## PA14_71570, Putative glucose-6-phosphate 1-epimerase in Pseudomonas aeruginosa

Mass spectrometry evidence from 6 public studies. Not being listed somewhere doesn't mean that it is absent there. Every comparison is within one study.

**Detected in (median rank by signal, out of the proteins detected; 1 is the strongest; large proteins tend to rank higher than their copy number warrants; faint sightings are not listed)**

* cultured cells | no. 840 of 2600 (6 studies, 580 to 1000)
* pellicle biofilm | no. 940 of 1800 (1 study)

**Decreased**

* nutrient-replete growth vs 48 h nitrogen starvation [Pseudomonas aeruginosa UCBPP-PA14 cells in MOPS minimal medium]: 2.7× (n=4)